# Protein abundance in the left ventricle of saline-treated male Wistar rats (1 to 403 of 2822)

Left ventricles were taken from adult male Wistar rats 12 hours after an intraperitoneal saline injection, serving as controls in a model of septic shock. The tissue was lysed in urea and analysed whole by label-free proteomics.

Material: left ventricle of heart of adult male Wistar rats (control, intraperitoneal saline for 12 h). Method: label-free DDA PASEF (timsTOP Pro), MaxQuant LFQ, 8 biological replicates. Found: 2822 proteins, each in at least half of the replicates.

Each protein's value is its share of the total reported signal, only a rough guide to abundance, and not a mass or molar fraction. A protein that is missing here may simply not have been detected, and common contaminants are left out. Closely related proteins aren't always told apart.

Hemoglobin subunit alpha-1/2 (Hba1): 30000 ppm
Myosin light chain 3 (Myl3): 22000 ppm
Myosin-6 (Myh6): 20000 ppm
Myosin regulatory light chain 2, ventricular/cardiac muscle isoform (Myl2): 19000 ppm
Hemoglobin subunit beta-2 (P11517): 17000 ppm
Myoglobin (Mb): 17000 ppm
ADP/ATP translocase 1 (Slc25a4): 16000 ppm
A0A0G2JSW3: 15000 ppm
ATP synthase F(1) complex catalytic subunit beta, mitochondrial (Atp5f1b): 14000 ppm
Glyceraldehyde-3-phosphate dehydrogenase (Gapdh): 12000 ppm
ATP synthase F(1) complex subunit alpha, mitochondrial (Atp5f1a): 9300 ppm
L-lactate dehydrogenase B chain (Ldhb): 8800 ppm
Fatty acid-binding protein, heart (Fabp3): 8300 ppm
Glyceraldehyde-3-phosphate dehydrogenase (RGD1565368): 8200 ppm
Tropomyosin alpha-1 chain (Tpm1): 7900 ppm
Malate dehydrogenase, mitochondrial (Mdh2): 7700 ppm
Creatine kinase S-type, mitochondrial (Ckmt2): 7300 ppm
Isocitrate dehydrogenase [NADP], mitochondrial (Idh2): 7200 ppm
Cytochrome c oxidase subunit 5A, mitochondrial (Cox5a): 7000 ppm
Troponin T, cardiac muscle (Tnnt2): 6900 ppm
Creatine kinase M-type (Ckm): 6900 ppm
Troponin I, cardiac muscle (Tnni3): 6700 ppm
Cytochrome c oxidase subunit 2 (Mt-co2): 6400 ppm
Cytochrome c oxidase subunit 4 isoform 1, mitochondrial (Cox4i1): 5800 ppm
Aspartate aminotransferase, mitochondrial (Got2): 5600 ppm
Solute carrier family 25 member 3 (Slc25a3): 5400 ppm
Malate dehydrogenase, cytoplasmic (Mdh1): 5300 ppm
Aconitate hydratase, mitochondrial (Aco2): 5200 ppm
Fructose-bisphosphate aldolase A (Aldoa): 5200 ppm
Ndufa4: 5000 ppm
Cytochrome c, somatic (Cycs): 5000 ppm
Cytochrome b-c1 complex subunit 2, mitochondrial (Uqcrc2): 4900 ppm
Alpha-crystallin B chain (Cryab): 4900 ppm
Sarcoplasmic/endoplasmic reticulum calcium ATPase 2 (Atp2a2): 4700 ppm
Long-chain specific acyl-CoA dehydrogenase, mitochondrial (Acadl): 4600 ppm
Actinin alpha 2 (Actn2): 4600 ppm
Citrate synthase, mitochondrial (Cs): 4400 ppm
ATP synthase F(0) complex subunit f, mitochondrial (Atp5mf): 4300 ppm
Triosephosphate isomerase (Tpi1): 4200 ppm
Alpha-enolase (Eno1): 4200 ppm
ATP synthase peripheral stalk subunit d, mitochondrial (Atp5pd): 4100 ppm
ATP synthase F(0) complex subunit g, mitochondrial (Atp5mg): 4000 ppm
Troponin C, slow skeletal and cardiac muscles (Tnnc1): 3900 ppm
Actin, cytoplasmic 1 (Actb): 3900 ppm
Myosin-binding protein C, cardiac-type (Mybpc3): 3900 ppm
Myosin-7 (Myh7): 3700 ppm
ATP synthase peripheral stalk subunit b, mitochondrial (Atp5pb): 3700 ppm
Cytochrome c oxidase subunit 5B, mitochondrial (Cox5b): 3600 ppm
ATP synthase F(1) complex subunit gamma, mitochondrial (Atp5f1c): 3500 ppm
Globin a1 (Hbb-b1): 3500 ppm
ATP synthase F(1) complex subunit delta, mitochondrial (Atp5f1d): 3500 ppm
Histone H4 (H4c2): 3500 ppm
Desmin (Des): 3400 ppm
Histone H2B type 1 (Hist1h2bl): 3400 ppm
Cadherin-5 (Cdh5): 3300 ppm
Desmoglein-4 (Dsg4): 3200 ppm
Non-selective voltage-gated ion channel VDAC1 (Vdac1): 3200 ppm
Cytochrome b-c1 complex subunit 1, mitochondrial (Uqcrc1): 3100 ppm
NADH dehydrogenase [ubiquinone] flavoprotein 2, mitochondrial (Ndufv2): 3000 ppm
Histone H2A.J (H2aj/H2ac25): 3000 ppm
Phosphoglycerate kinase 1 (Pgk1): 3000 ppm
A0A0G2JVQ1: 2900 ppm
C-Jun-amino-terminal kinase-interacting protein 4 (Spag9): 2900 ppm
NAD(P) transhydrogenase, mitochondrial (Nnt): 2900 ppm
ATP synthase F(0) complex subunit e, mitochondrial (Atp5me): 2900 ppm
Carnitine O-palmitoyltransferase 2, mitochondrial (Cpt2): 2800 ppm
Cytochrome b-c1 complex subunit Rieske, mitochondrial (Uqcrfs1): 2800 ppm
Cytochrome c-1 (Cyc1): 2800 ppm
Electron transfer flavoprotein subunit beta (Etfb): 2800 ppm
Electron transfer flavoprotein subunit alpha, mitochondrial (Etfa): 2700 ppm
Pyruvate dehydrogenase E1 component subunit beta, mitochondrial (Pdhb): 2700 ppm
Acetyl-CoA acetyltransferase, mitochondrial (Acat1): 2700 ppm
LIM domain binding 3 (Ldb3): 2600 ppm
Ankyrin-3 (Ank3): 2600 ppm
Galectin-1 (Lgals1): 2600 ppm
L-lactate dehydrogenase A chain (Ldha): 2600 ppm
Actin, alpha skeletal muscle (Acta1): 2600 ppm
Aspartate aminotransferase, cytoplasmic (Got1): 2500 ppm
A0A0G2JTW9: 2500 ppm
3-ketoacyl-CoA thiolase, mitochondrial (Acaa2): 2400 ppm
Cysteine and glycine-rich protein 3 (Csrp3): 2400 ppm
NADH-ubiquinone oxidoreductase 75 kDa subunit, mitochondrial (Ndufs1): 2300 ppm
ATP synthase peripheral stalk subunit OSCP, mitochondrial (Atp5po): 2300 ppm
60 kDa heat shock protein, mitochondrial (Hspd1): 2200 ppm
Ubiquitin-ribosomal protein eS31 fusion protein (Rps27a/Uba52/Ubb/…): 2200 ppm
Pyruvate dehydrogenase E1 component subunit alpha, somatic form, mitochondrial (Pdha1): 2200 ppm
Cytochrome b-c1 complex subunit 7 (LOC685596): 2200 ppm
Cytochrome c oxidase subunit 6A2, mitochondrial (Cox6a2): 2200 ppm
Trifunctional enzyme subunit beta, mitochondrial (Hadhb): 2200 ppm
Elongation factor 1-alpha 2 (Eef1a2): 2100 ppm
Nucleoside diphosphate kinase B (Nme2): 2100 ppm
Histone H3.1 (H3-3b): 2100 ppm
Enoyl-CoA hydratase, mitochondrial (Echs1): 2100 ppm
Tripartite motif-containing protein 72 (Trim72): 2100 ppm
ES1 protein homolog, mitochondrial (P56571): 2100 ppm
Erythrocyte membrane protein band 4.1-like 2 (Epb41l2): 2000 ppm
Dihydrolipoyl dehydrogenase, mitochondrial (Dld): 2000 ppm
Succinyl-CoA:3-ketoacid coenzyme A transferase 1, mitochondrial (Oxct1): 2000 ppm
Glycogen phosphorylase, muscle form (Pygm): 2000 ppm
Cytochrome c oxidase subunit 6B1 (Cox6b1): 2000 ppm
Enoyl-CoA delta isomerase 1, mitochondrial (Eci1): 1900 ppm
Heat shock cognate 71 kDa protein (Hspa8): 1900 ppm
Cytochrome c oxidase subunit 7A2, mitochondrial (Cox7a2): 1900 ppm
2-oxoglutarate dehydrogenase complex component E1 (Ogdh): 1900 ppm
10 kDa heat shock protein, mitochondrial (Hspe1): 1900 ppm
Cytochrome b-c1 complex subunit 6, mitochondrial (Uqcrh): 1900 ppm
NADH dehydrogenase [ubiquinone] iron-sulfur protein 3, mitochondrial (Ndufs3): 1800 ppm
NADH dehydrogenase [ubiquinone] 1 alpha subcomplex subunit 13 (Ndufa13): 1800 ppm
NADH dehydrogenase [ubiquinone] 1 alpha subcomplex subunit 5 (Ndufa5): 1800 ppm
Dihydrolipoyllysine-residue succinyltransferase component of 2-oxoglutarate dehydrogenase complex, mitochondrial (Dlst): 1800 ppm
NADH dehydrogenase [ubiquinone] iron-sulfur protein 2, mitochondrial (Ndufs2): 1800 ppm
Fumarate hydratase, mitochondrial (Fh): 1800 ppm
Non-selective voltage-gated ion channel VDAC3 (Vdac3): 1800 ppm
Phosphoglycerate mutase 2 (Pgam2): 1800 ppm
Four and a half LIM domains protein 2 (Fhl2): 1800 ppm
ATP synthase F(0) complex subunit k, mitochondrial (Atp5mk): 1800 ppm
Phosphatidylethanolamine-binding protein 1 (Pebp1): 1700 ppm
Succinate dehydrogenase [ubiquinone] flavoprotein subunit, mitochondrial (Sdha): 1700 ppm
NADH dehydrogenase [ubiquinone] iron-sulfur protein 8, mitochondrial (Ndufs8): 1700 ppm
Trifunctional enzyme subunit alpha, mitochondrial (Hadha): 1700 ppm
14-3-3 protein epsilon (Ywhae): 1700 ppm
Fatty acid-binding protein, adipocyte (Fabp4): 1700 ppm
Methylmalonate-semialdehyde/malonate-semialdehyde dehydrogenase [acylating], mitochondrial (Aldh6a1): 1700 ppm
Long-chain-fatty-acid--CoA ligase 1 (Acsl1): 1700 ppm
3-hydroxyacyl-CoA dehydrogenase type-2 (Hsd17b10): 1700 ppm
Very long-chain specific acyl-CoA dehydrogenase, mitochondrial (Acadvl): 1700 ppm
Cytochrome c oxidase subunit 6C-2 (Cox6c2): 1700 ppm
Calsequestrin-2 (Casq2): 1600 ppm
NADH dehydrogenase [ubiquinone] 1 alpha subcomplex subunit 8 (Ndufa8): 1600 ppm
Superoxide dismutase [Cu-Zn] (Sod1): 1600 ppm
Myomesin 2 (Myom2): 1600 ppm
Thioredoxin-dependent peroxide reductase, mitochondrial (Prdx3): 1600 ppm
Dihydrolipoyllysine-residue acetyltransferase component of pyruvate dehydrogenase complex, mitochondrial (Dlat): 1600 ppm
Isocitrate dehydrogenase [NAD] subunit alpha, mitochondrial (Idh3a): 1600 ppm
Succinate--CoA ligase [ADP/GDP-forming] subunit alpha, mitochondrial (Suclg1): 1600 ppm
Creatine kinase B-type (Ckb): 1500 ppm
Ndufb6: 1500 ppm
Microtubule-associated tumor suppressor 1 homolog (Mtus1): 1500 ppm
ATP synthase F(0) complex subunit 8 (Mt-atp8): 1500 ppm
ADP/ATP translocase 2 (Slc25a5): 1500 ppm
Succinyl-CoA ligase subunit beta (Sucla2): 1500 ppm
Pyruvate kinase PKM (Pkm): 1500 ppm
Cysteine-rich protein 2 (Crip2): 1500 ppm
Cytochrome c oxidase subunit 7B, mitochondrial (Cox7b): 1500 ppm
NADH dehydrogenase [ubiquinone] flavoprotein 1, mitochondrial (Ndufv1): 1500 ppm
PDZ and LIM domain protein 5 (Pdlim5): 1400 ppm
NADH dehydrogenase [ubiquinone] 1 alpha subcomplex subunit 9, mitochondrial (Ndufa9): 1400 ppm
Non-selective voltage-gated ion channel VDAC2 (Vdac2): 1400 ppm
Superoxide dismutase [Mn], mitochondrial (Sod2): 1400 ppm
Stress-70 protein, mitochondrial (Hspa9): 1400 ppm
Alpha-actinin-4 (Actn4): 1400 ppm
Acyl carrier protein (LOC683884): 1400 ppm
Hydroxyacyl-coenzyme A dehydrogenase, mitochondrial (Hadh): 1400 ppm
Succinate dehydrogenase [ubiquinone] iron-sulfur subunit, mitochondrial (Sdhb): 1400 ppm
Myozenin 2 (Myoz2): 1400 ppm
3-mercaptopyruvate sulfurtransferase (Mpst): 1400 ppm
Sarcalumenin (Srl): 1400 ppm
Cytochrome c oxidase subunit 6A1, mitochondrial (Cox6a1): 1400 ppm
Actin, beta-like 2 (Actbl2): 1400 ppm
NADH dehydrogenase [ubiquinone] 1 subunit C2 (Ndufc2): 1300 ppm
NADH dehydrogenase [ubiquinone] iron-sulfur protein 4, mitochondrial (Ndufs4): 1300 ppm
Caveolae-associated protein 1 (Cavin1): 1300 ppm
NADH dehydrogenase [ubiquinone] 1 alpha subcomplex subunit 11 (Ndufa11): 1300 ppm
Tubulin beta-4B chain (Tubb4b): 1200 ppm
Tubulin alpha-4A chain (Tuba4a): 1200 ppm
NADH dehydrogenase [ubiquinone] iron-sulfur protein 6, mitochondrial (Ndufs6): 1200 ppm
Mitochondrial 2-oxoglutarate/malate carrier protein (Slc25a11): 1200 ppm
Peptidyl-prolyl cis-trans isomerase A (Ppia): 1200 ppm
Aldo-keto reductase family 1 member B1 (Akr1b1): 1200 ppm
Aldehyde dehydrogenase, mitochondrial (Aldh2): 1200 ppm
NADH dehydrogenase [ubiquinone] 1 beta subcomplex subunit 9 (Ndufb9): 1200 ppm
NADH dehydrogenase [ubiquinone] 1 beta subcomplex subunit 10 (Ndufb10): 1200 ppm
NADH dehydrogenase [ubiquinone] 1 beta subcomplex subunit 1 (Ndufb1): 1200 ppm
NADH dehydrogenase [ubiquinone] 1 alpha subcomplex subunit 10, mitochondrial (Ndufa10): 1200 ppm
ADP-ribosylhydrolase ARH3 (Adprs): 1100 ppm
Beta-enolase (Eno3): 1100 ppm
Calmodulin-3 (Calm3/Calm2/Calm1): 1100 ppm
NADH dehydrogenase [ubiquinone] 1 beta subcomplex subunit 4 (Ndufb4): 1100 ppm
Cytochrome c oxidase subunit 7C, mitochondrial (Cox7c): 1100 ppm
Medium-chain specific acyl-CoA dehydrogenase, mitochondrial (Acadm): 1100 ppm
Heat shock protein beta-6 (Hspb6): 1100 ppm
[Pyruvate dehydrogenase [acetyl-transferring]]-phosphatase 1, mitochondrial (Pdp1): 1100 ppm
2,4-dienoyl-CoA reductase [(3E)-enoyl-CoA-producing], mitochondrial (Decr1): 1100 ppm
Peroxiredoxin-5, mitochondrial (Prdx5): 1100 ppm
Glioblastoma amplified sequence (Nipsnap2): 1100 ppm
NADH dehydrogenase [ubiquinone] 1 alpha subcomplex subunit 3 (Ndufa3): 1100 ppm
A0A0G2K8Q8: 1000 ppm, found in 6 of 8
AHNAK nucleoprotein (Ahnak): 1000 ppm
Thioredoxin (Txn): 1000 ppm
Macrophage-capping protein (Capg): 1000 ppm
Elongation factor Tu, mitochondrial (Tufm): 1000 ppm
NADH dehydrogenase [ubiquinone] 1 beta subcomplex subunit 5, mitochondrial (Ndufb5): 1000 ppm
NADH dehydrogenase [ubiquinone] 1 beta subcomplex subunit 11, mitochondrial (Ndufb11): 1000 ppm
Myomesin-1 (Myom1): 1000 ppm
Titin (Ttn): 990 ppm
Glucose-6-phosphate isomerase (Gpi): 990 ppm
Short-chain specific acyl-CoA dehydrogenase, mitochondrial (Acads): 980 ppm
ATP synthase peripheral stalk subunit F6, mitochondrial (Atp5pf): 980 ppm
NADH dehydrogenase [ubiquinone] 1 alpha subcomplex subunit 7 (Ndufa7): 970 ppm
Heat shock protein beta-1 (Hspb1): 960 ppm
Mitochondrial pyruvate carrier 2 (Mpc2): 960 ppm
ATP synthase F(1) complex subunit epsilon, mitochondrial (Atp5f1e): 960 ppm
NADH dehydrogenase [ubiquinone] 1 beta subcomplex subunit 7 (Ndufb7): 960 ppm
Microsomal glutathione S-transferase 3 (Mgst3): 960 ppm
Adenylate kinase isoenzyme 1 (Ak1): 950 ppm
Electron transfer flavoprotein-ubiquinone oxidoreductase, mitochondrial (Etfdh): 940 ppm
Structural maintenance of chromosomes protein 1A (Smc1a): 940 ppm
CDGSH iron-sulfur domain-containing protein 1 (Cisd1): 930 ppm
Heat shock protein HSP 90-beta (Hsp90ab1): 920 ppm
Cytochrome b-c1 complex subunit 8 (Uqcrq): 910 ppm
Medium-chain acyl-CoA ligase ACSF2, mitochondrial (Acsf2): 910 ppm
A0A0G2QC06: 910 ppm
MICOS complex subunit Mic60 (Immt): 900 ppm
NADH dehydrogenase [ubiquinone] 1 alpha subcomplex subunit 2 (Ndufa2): 890 ppm
Peroxiredoxin-2 (Prdx2): 890 ppm
Ubiquitin domain-containing protein UBFD1 (Ubfd1): 880 ppm
Ndufs7: 860 ppm
Prohibitin 1 (Phb1): 850 ppm
Glutathione peroxidase 1 (Gpx1): 840 ppm
Eukaryotic translation initiation factor 4B (Eif4b): 840 ppm
NADH dehydrogenase [ubiquinone] 1 alpha subcomplex subunit 12 (Ndufa12): 820 ppm
Prohibitin-2 (Phb2): 820 ppm
Delta(3,5)-Delta(2,4)-dienoyl-CoA isomerase, mitochondrial (Ech1): 810 ppm
Parkinson disease protein 7 homolog (Park7): 800 ppm
Murinoglobulin 1 like 1 (Mug5): 800 ppm
Histone H1.4 (H1-4): 800 ppm
Rho-associated protein kinase 2 (Rock2): 790 ppm
Succinate dehydrogenase cytochrome b560 subunit, mitochondrial (Sdhc): 790 ppm
Nebulette (Nebl): 780 ppm
ATP-dependent 6-phosphofructokinase, muscle type (Pfkm): 780 ppm
Ubiquinone biosynthesis protein COQ9, mitochondrial (Coq9): 780 ppm
Acyl-coenzyme A thioesterase 2, mitochondrial (Acot2/Acot1): 780 ppm
Enoyl-CoA delta isomerase 2 (Eci2): 780 ppm
NADH dehydrogenase [ubiquinone] 1 beta subcomplex subunit 8, mitochondrial (Ndufb8): 770 ppm
Alpha-1,4 glucan phosphorylase (Pygb): 760 ppm
Prolow-density lipoprotein receptor-related protein 1 (Lrp1): 760 ppm
Sodium/potassium-transporting ATPase subunit alpha-1 (Atp1a1): 750 ppm
Alpha-2-HS-glycoprotein (Ahsg): 740 ppm
Destrin (Dstn): 740 ppm
Jade family PHD finger 2 (Jade2): 730 ppm, found in 6 of 8
Carnitine O-palmitoyltransferase 1, muscle isoform (Cpt1b): 720 ppm
Phospholamban (Pln): 720 ppm, found in 7 of 8
GrpE protein homolog 1, mitochondrial (Grpel1): 710 ppm
Annexin A5 (Anxa5): 710 ppm
Talin 1 (Tln1): 710 ppm
Methylcrotonoyl-CoA carboxylase beta chain, mitochondrial (Mccc2): 700 ppm
NADH-ubiquinone oxidoreductase chain 5 (Mt-nd5): 700 ppm
Isovaleryl-CoA dehydrogenase, mitochondrial (Ivd): 700 ppm
Peroxiredoxin-1 (Prdx1): 700 ppm
Protein NDRG2 (Ndrg2): 700 ppm
Similar to human chromosome 20 open reading frame 96 (C3h20orf96): 690 ppm
Rho GDP-dissociation inhibitor 1 (Arhgdia): 690 ppm
Mitogen-activated protein kinase kinase kinase 20 (Map3k20): 690 ppm
Spectrin beta chain (Sptbn1): 690 ppm
NADH dehydrogenase [ubiquinone] iron-sulfur protein 5 (Ndufs5): 690 ppm
D3Z874: 690 ppm
Serotransferrin (Tf): 680 ppm
Peroxiredoxin-6 (Prdx6): 680 ppm
Myosin-7B (Myh7b): 670 ppm
Perilipin 4 (Plin4): 670 ppm
Transitional endoplasmic reticulum ATPase (Vcp): 660 ppm
Glutamate dehydrogenase 1, mitochondrial (Glud1): 660 ppm
Acetyl-coenzyme A synthetase (Acss1): 650 ppm
Glutathione S-transferase Mu 2 (Gstm2): 650 ppm
Profilin-1 (Pfn1): 640 ppm
Complement component 1 Q subcomponent-binding protein, mitochondrial (C1qbp): 640 ppm
Carnitine O-acetyltransferase (Crat): 640 ppm
Coiled-coil-helix-coiled-coil-helix domain containing 3 (Chchd3): 640 ppm
Phosphoglycerate mutase 1 (Pgam1): 630 ppm
Sodium/potassium-transporting ATPase subunit beta-1 (Atp1b1): 630 ppm
Four and a half LIM domains protein 1 (Fhl1): 630 ppm
Alpha-1-antiproteinase (Serpina1): 620 ppm
Macrophage migration inhibitory factor (Mif): 620 ppm
Platelet glycoprotein 4 (Cd36): 620 ppm
Vimentin (Vim): 610 ppm
Peptidyl-prolyl cis-trans isomerase FKBP1A (Fkbp1a): 610 ppm
NADH dehydrogenase [ubiquinone] 1 beta subcomplex subunit 3 (Ndufb3l1): 610 ppm
EH domain-containing protein 2 (Ehd2): 610 ppm
3-hydroxyisobutyrate dehydrogenase, mitochondrial (Hibadh): 610 ppm
Hypoxanthine-guanine phosphoribosyltransferase (Hprt1): 590 ppm
Vinculin (Vcl): 590 ppm
Mesencephalic astrocyte-derived neurotrophic factor (Manf): 580 ppm
Mitochondrial pyruvate carrier 1 (Mpc1): 580 ppm
Caveolin-1 (Cav1): 580 ppm
Aldo-keto reductase family 1, member B7 (Akr1b7): 580 ppm
Tubulin alpha-1B chain (Tuba1b): 580 ppm
Isocitrate dehydrogenase [NAD] subunit beta, mitochondrial (Idh3B): 570 ppm
Electrogenic aspartate/glutamate antiporter SLC25A13, mitochondrial (Slc25a13): 560 ppm
FYVE and coiled-coil domain-containing protein 1 (Fyco1): 560 ppm
Apolipoprotein B-100 (Apob): 550 ppm
Rab GTPase-binding effector protein 2 (Rabep2): 550 ppm, found in 4 of 8
Adenosine 5'-monophosphoramidase HINT1 (Hint1): 550 ppm
Tubulin beta-5 chain (Tubb5): 540 ppm
La ribonucleoprotein 1, translational regulator (Larp1): 530 ppm
Elongation factor 1-gamma (Eef1g): 530 ppm
Dystrophin (Dmd): 520 ppm
Nuclear pore complex protein Nup93 (Nup93): 520 ppm
Acyl-CoA-binding protein (Dbi): 520 ppm
Annexin A6 (Anxa6): 510 ppm
Sorting and assembly machinery component 50 homolog (Samm50): 510 ppm
Endoplasmic reticulum chaperone BiP (Hspa5): 510 ppm
Tmem65: 510 ppm
D-beta-hydroxybutyrate dehydrogenase, mitochondrial (Bdh1): 510 ppm
Propionyl-CoA carboxylase beta chain, mitochondrial (Pccb): 510 ppm
Electrogenic aspartate/glutamate antiporter SLC25A12, mitochondrial (Slc25a12): 510 ppm
D-dopachrome decarboxylase (Ddt): 500 ppm
Cytochrome c oxidase subunit 1 (Mt-co1): 500 ppm
14-3-3 protein gamma (Ywhag): 500 ppm
14-3-3 protein zeta/delta (Ywhaz): 500 ppm
Transthyretin (Ttr): 500 ppm
Mitochondrial carrier 2 (Mtch2): 490 ppm
Elongation factor 2 (Eef2): 490 ppm
Isocitrate dehydrogenase (Idh3g): 490 ppm
Cofilin-1 (Cfl1): 490 ppm
Glyceraldehyde-3-phosphate dehydrogenase (AABR07028748.1): 490 ppm
Propionyl-CoA carboxylase alpha chain, mitochondrial (Pcca): 480 ppm
Serpinh1: 480 ppm
Large ribosomal subunit protein bL28m (Mrpl28): 480 ppm
Translationally-controlled tumor protein (Tpt1): 480 ppm
Lipopolysaccharide-responsive and beige-like anchor protein (Lrba): 480 ppm
Heterogeneous nuclear ribonucleoproteins A2/B1 (Hnrnpa2b1): 470 ppm
Protein FAM210A (Fam210a): 470 ppm
Phosphoglucomutase-1 (Pgm1): 470 ppm
Hydroxysteroid dehydrogenase-like protein 2 (Hsdl2): 470 ppm
MICOS complex subunit (Apoo): 470 ppm
Guanine nucleotide-binding protein G(s) subunit alpha isoforms short (Gnas): 470 ppm
S-formylglutathione hydrolase (Esd): 470 ppm
Filamin-C (Flnc): 470 ppm
EPM2A interacting protein 1 (Epm2aip1): 460 ppm
Prostaglandin reductase 2 (Ptgr2): 460 ppm
Glutathione S-transferase P (Gstp1): 460 ppm
Dihydrolipoamide acetyltransferase component of pyruvate dehydrogenase complex (Pdhx): 460 ppm
Succinyl-CoA ligase subunit beta (Suclg2): 460 ppm
Rab GDP dissociation inhibitor beta (Gdi2): 460 ppm
Protein unc-45 homolog B (Unc45b): 450 ppm
Apoptosis-inducing factor 1, mitochondrial (Aifm1): 450 ppm
ADP-ribose glycohydrolase MACROD1 (Macrod1): 440 ppm
Dynein light chain 2, cytoplasmic (Dynll2): 440 ppm
Mitochondrial carnitine/acylcarnitine carrier protein (Slc25a20): 440 ppm
[histone H3]-lysine(4) N-trimethyltransferase (Smyd1): 430 ppm
Protein-L-isoaspartate(D-aspartate) O-methyltransferase (Pcmt1): 430 ppm
Transport and golgi organization 2 homolog (Tango2): 420 ppm
Hexokinase-1 (Hk1): 420 ppm
Trafficking protein particle complex subunit 6B (Trappc6b): 420 ppm
Methanethiol oxidase (Selenbp1): 420 ppm
Serine protease inhibitor A3L (Serpina3l): 410 ppm
Mitochondrial import inner membrane translocase subunit Tim8 A (Timm8a): 410 ppm
14-3-3 protein eta (Ywhah): 410 ppm
Ndufb2: 400 ppm
Obscurin, cytoskeletal calmodulin and titin-interacting RhoGEF (Obscn): 400 ppm
Adenylate kinase 2, mitochondrial (Ak2): 390 ppm
Serine (or cysteine) proteinase inhibitor, clade A, member 3C (Serpina3c): 390 ppm
Regulator of microtubule dynamics protein 1 (Rmdn1): 390 ppm
Heterogeneous nuclear ribonucleoprotein U-like 1 (Hnrnpul1): 390 ppm
cAMP-dependent protein kinase catalytic subunit alpha (Prkaca): 390 ppm
4-trimethylaminobutyraldehyde dehydrogenase (Aldh9a1): 380 ppm
Amidophosphoribosyltransferase (Ppat): 380 ppm
Annexin A2 (Anxa2): 380 ppm
Clustered mitochondria protein homolog (Cluh): 370 ppm
cAMP-dependent protein kinase type I-alpha regulatory subunit (Prkar1a): 370 ppm
Protein FAM162A (Fam162a): 370 ppm
Transforming, acidic coiled-coil containing protein 2 (Tacc2): 370 ppm
Hemopexin (Hpx): 370 ppm
Methylcrotonoyl-CoA carboxylase subunit alpha, mitochondrial (Mccc1): 360 ppm
Prelamin-A/C (Lmna): 360 ppm
Transgelin-2 (Tagln2): 360 ppm
Amine oxidase [copper-containing] 3 (Aoc3): 360 ppm
Ras-related protein Rab-6A (Rab6a): 360 ppm
Elongation factor 1-alpha 1 (Eef1a1): 360 ppm
Heparan sulfate proteoglycan 2 (Hspg2): 350 ppm
Cytochrome c oxidase subunit 7A2-like, mitochondrial (Cox7a2l): 350 ppm
Dehydrogenase/reductase SDR family member 4 (Dhrs4): 350 ppm
Aquaporin-1 (Aqp1): 350 ppm
Inter-alpha-trypsin inhibitor heavy chain 2 (Itih2): 350 ppm
Guanylate-binding protein 2 (Gbp2): 350 ppm
Peptidyl-prolyl cis-trans isomerase F, mitochondrial (Ppif): 350 ppm
Moesin (Msn): 340 ppm
Spectrin alpha chain, non-erythrocytic 1 (Sptan1): 340 ppm
Sorbin and SH3 domain containing 1 (Sorbs1): 340 ppm
Malic enzyme (Me3): 340 ppm
Lumican (Lum): 340 ppm
ATP synthase F(0) complex subunit a (Mt-atp6): 340 ppm
A0A0G2K9Z7: 330 ppm
Plasminogen (Plg): 330 ppm
Putative hydrolase DDAH2 (Ddah2): 330 ppm
Prostaglandin reductase 1 (Ptgr1): 330 ppm
Protein-glutamine gamma-glutamyltransferase 2 (Tgm2): 330 ppm
Reactive oxygen species modulator 1 (Romo1): 330 ppm
Cytochrome b5 type B (Cyb5b): 330 ppm
Molybdopterin synthase catalytic subunit (Mocs2): 320 ppm, found in 6 of 8
Annexin (Anxa11): 320 ppm
Glutaredoxin-related protein 5, mitochondrial (Glrx5): 320 ppm
Mitochondrial ribosomal protein L13 (Mrpl13): 320 ppm
Cathepsin D (Ctsd): 320 ppm
Small ribosomal subunit protein uS2 (Rpsa): 320 ppm
NADH dehydrogenase [ubiquinone] 1 alpha subcomplex subunit 6 (Ndufa6): 310 ppm
Atypical kinase COQ8A, mitochondrial (Coq8a): 310 ppm
EH domain-containing protein 1 (Ehd1): 310 ppm
Ubiquitin recognition factor in ER-associated degradation protein 1 (Ufd1): 310 ppm
Clathrin heavy chain 1 (Cltc): 310 ppm
Branched-chain-amino-acid aminotransferase, mitochondrial (Bcat2): 310 ppm
Peroxiredoxin-4 (Prdx4): 310 ppm
PDZ and LIM domain protein 1 (Pdlim1): 310 ppm

Sarcomeric proteins (cardiac myosin heavy and light chains, troponins T, I and C, tropomyosin, alpha-actinin-2) rank near the top alongside myoglobin, creatine kinases and many mitochondrial respiratory and TCA-cycle enzymes, as expected for oxidative heart muscle. Hemoglobin is also prominent, likely from blood remaining in the tissue.